Low-density lipoprotein receptor-related protein 12 (Lrp12), Mus musculus

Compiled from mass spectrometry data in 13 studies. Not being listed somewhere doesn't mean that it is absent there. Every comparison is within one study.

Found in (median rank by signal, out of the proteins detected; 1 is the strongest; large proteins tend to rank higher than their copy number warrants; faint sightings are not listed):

Ba/F3 cells: no. 2700 of 5700 (1 study)
NIH-3T3 cells: no. 3600 of 6800 (1 study)
cytotoxic T cells: no. 3700 of 6600 (1 study)
mast cells: no. 3800 of 6600 (1 study)

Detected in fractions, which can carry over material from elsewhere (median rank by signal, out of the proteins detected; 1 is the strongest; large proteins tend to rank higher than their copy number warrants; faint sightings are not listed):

B16-F1R2 cells, extracellular vesicles: no. 300 of 1500 (1 study)
B16-F1 cells, extracellular vesicles: no. 400 of 1500 (1 study)

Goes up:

methyl beta-cyclodextrin (24 h) vs vehicle, in membrane fraction of bone marrow cells from INR leukemic mice cultured ex vivo: 2.1× (n=3)
Compound 27 Elovl1 inhibitor (5 days) vs vehicle, in cytoplasmic fraction of bone marrow cells from INR leukemic mice co-cultured with bone marrow endothelial cells: 2× (n=3)
Compound 27 Elovl1 inhibitor (7 days) vs vehicle, in membrane fraction of bone marrow cells from INR leukemic mice co-cultured with bone marrow endothelial cells: 1.8× (n=3)
LPS (24 h) vs untreated, in wild type cells, in immortalized adult-derived mouse microglial (IMG) cells: 1.9× (n=3)
bleomycin-induced fibrosis at day 28 vs healthy day 0, in lung tissue of mice: 2.6× (n=4)
IL-4 vs untreated, in cultured primary mouse mast cells: 3.3× (n=4)
IgE and IL-4 vs untreated, in cultured primary mouse mast cells: 3.2× (n=4)
IL-4 and IL-33 vs untreated, in cultured primary mouse mast cells: 3.7× (n=4)
IgE, IL-4 and IL-33 vs untreated, in cultured primary mouse mast cells: 3.2× (n=4)

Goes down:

midostaurin (100 nM, 24 h) vs untreated, in subcellular fractions of mouse Ba/F3 cells expressing FLT3-ITD in the juxtamembrane domain: quantified only in JMD F2 untreated (n=3)
poly(I:C) (10 µg/ml, 24 h) vs untrained, in macrophages differentiated in culture from mouse Hoxb8 progenitors with M-CSF: 1.5× (n=4)

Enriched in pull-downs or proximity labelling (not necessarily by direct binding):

LysoTag lysosome IP vs mock IP, in anti-HA pull-downs from homozygous VPS35 D620N knock-in mouse embryonic fibroblasts: 5× (n=6)
TMEM192-3xHA anti-HA LysoIP vs untagged background, cells expressing human APOE3, in anti-HA lysosome immunoprecipitates from mouse Neuro-2a neuroblastoma cells: 10× (n=3)
3XFLAG-YAP pull-down vs 3XFLAG-Ruby pull-down, in anti-FLAG pull-downs from conditionally immortalized mouse podocytes (hsMPs) expressing 3XFLAG-tagged protein: quantified only in YAP bait (n=5)